# Colon proteome of TNBS-colitic rats after LD4 photodynamic therapy versus untreated colitis

Rats with colitis induced by intrarectal 2,4,6-trinitrobenzene sulfonic acid (TNBS) were treated with photodynamic therapy using a new photosensitizer, LD4, or left untreated. In photodynamic therapy a light-activated drug produces reactive oxygen species at the illuminated site. Whole colon from treated and untreated colitic rats was compared by label-free mass spectrometry.

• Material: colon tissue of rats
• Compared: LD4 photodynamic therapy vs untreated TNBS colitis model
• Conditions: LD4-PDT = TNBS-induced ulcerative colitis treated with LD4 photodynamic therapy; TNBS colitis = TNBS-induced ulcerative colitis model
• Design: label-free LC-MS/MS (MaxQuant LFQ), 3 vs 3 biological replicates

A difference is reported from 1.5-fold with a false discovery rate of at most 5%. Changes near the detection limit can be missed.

Of 1803 proteins tested, 3 were higher and 1 lower in “LD4-PDT” than in “TNBS colitis”.

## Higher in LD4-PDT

| symbol | description | fold |
| --- | --- | --- |
| Gpx3 | Glutathione peroxidase 3 | 2.6-fold |
| Fabp5 | Fatty acid-binding protein 5 | 2.3-fold |
| Gapdh | Glyceraldehyde-3-phosphate dehydrogenase | 2.2-fold |

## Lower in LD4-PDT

| symbol | protein | fold |
| --- | --- | --- |
| Mcpt2 | Mast cell protease 2 | 2.6-fold |

Few proteins pass the test for change. Glutathione peroxidase 3 and GAPDH, both lower in colitis than in healthy colon, are higher after treatment, while mast cell protease 2, a marker of mucosal mast cells, is lower.